Title: LD44914p (Dmel\CG1635) in Drosophila melanogaster

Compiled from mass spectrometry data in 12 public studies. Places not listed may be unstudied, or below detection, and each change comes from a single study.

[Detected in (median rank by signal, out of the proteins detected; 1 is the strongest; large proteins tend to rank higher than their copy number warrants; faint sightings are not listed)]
  head [rank 910 of 5300 (3 studies, 600 to 1000)]
  whole body [rank 970 of 4300 (2 studies, 370 to 1600)]
  flight muscle [rank 1000 of 2200 (1 study)]
  prepupa [rank 1800 of 6900 (1 study)]
  S2R+ cells [rank 1500 of 4200 (1 study)]
  larva [rank 2100 of 5100 (2 studies, 1100 to 3200)]
  testis [rank 3500 of 5700 (1 study)]

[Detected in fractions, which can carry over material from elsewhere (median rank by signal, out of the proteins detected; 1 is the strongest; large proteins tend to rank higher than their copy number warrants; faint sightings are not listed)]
  brain, mitochondria [rank 490 of 2000 (1 study)]

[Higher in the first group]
  POLγ exonuclease-deficient mtDNA mutator vs tamas wild-type control, in fat body of third instar Drosophila melanogaster larvae: 2x (n=4)

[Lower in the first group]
  salm knockdown vs wild type, in indirect flight muscles of adult Drosophila melanogaster: 1.6x (n=2)

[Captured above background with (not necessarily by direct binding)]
  Nanos-GFP pull-down vs GFP alone, in anti-GFP pull-downs from ovaries of transgenic Drosophila melanogaster flies: quantified only in Nanos (n=3)

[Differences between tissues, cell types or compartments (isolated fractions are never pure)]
  jump muscle vs flight muscle, in Drosophila melanogaster: 3.4x lower (n=2)